**PCNA Proliferating cell nuclear antigen, Sus scrofa [A0A287ABG2]**

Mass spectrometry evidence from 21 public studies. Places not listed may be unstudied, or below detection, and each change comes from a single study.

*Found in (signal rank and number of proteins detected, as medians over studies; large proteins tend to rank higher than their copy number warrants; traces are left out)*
IPEC-J2 cells  #71 of 2000 (1 study)
IPEC-J2 cells (Sus scrofa with Salmonella enterica)  #75 of 2100 (1 study)
peripheral blood mononuclear cells  #320 of 2800 (1 study)
liver  #490 of 5600 (1 study)
stomach fundus  #340 of 2400 (1 study)
anterior pituitary cells  #700 of 6400 (1 study)
jejunum  #580 of 3500 (1 study)
pancreas  #780 of 6000 (1 study)
ileum  #670 of 3300 (1 study)
breast  #540 of 2200 (1 study)
airway leukocytes  #580 of 2400 (1 study)
granulosa cells  #860 of 3700 (2 studies, 780 to 940)
right atrium  #1100 of 5200 (1 study)
distal colon  #850 of 3200 (1 study)
right ventricle  #1100 of 5000 (1 study)
left atrium  #1200 of 5200 (1 study)
left ventricle  #1100 of 5000 (1 study)
oocytes  #670 of 1700 (1 study)
lung  #1100 of 4600 (1 study)
lung  #1200 of 4200 (2 studies, 1100 to 1300)
lung upper lobe  #1000 of 2900 (1 study)
lung lower lobe  #1200 of 3200 (1 study)
stomach pylorus  #1100 of 3000 (1 study)
small intestine submucosa  #790 of 1300 (1 study)
duodenum  #1300 of 3500 (1 study)
endometrium  #1700 of 5100 (1 study)
cecum  #1600 of 3500 (1 study)
kidney  #1600 of 3300 (1 study)
proximal colon  #1800 of 3500 (1 study)
skeletal muscle  #1800 of 3000 (1 study)
cerebral cortex  #3200 of 4600 (1 study)

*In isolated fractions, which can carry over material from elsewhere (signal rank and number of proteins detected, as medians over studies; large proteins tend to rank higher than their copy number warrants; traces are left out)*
small intestine, extracellular matrix  #140 of 700 (1 study)